# I79_013806 (Large ribosomal subunit protein eL24) in Cricetulus griseus

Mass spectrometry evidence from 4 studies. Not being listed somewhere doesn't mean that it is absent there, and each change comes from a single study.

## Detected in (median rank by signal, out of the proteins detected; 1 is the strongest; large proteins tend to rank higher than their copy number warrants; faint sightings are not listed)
* CHO-K1GS cells  no. 430 of 4700 (1 study)
* CHO-K1 cells  no. 500 of 4400 (3 studies, 210 to 1600)

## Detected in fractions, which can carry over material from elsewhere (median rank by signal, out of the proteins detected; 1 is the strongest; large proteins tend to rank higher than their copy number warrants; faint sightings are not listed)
* CHO cells, subcellular fractions pooled  no. 170 of 4600 (1 study)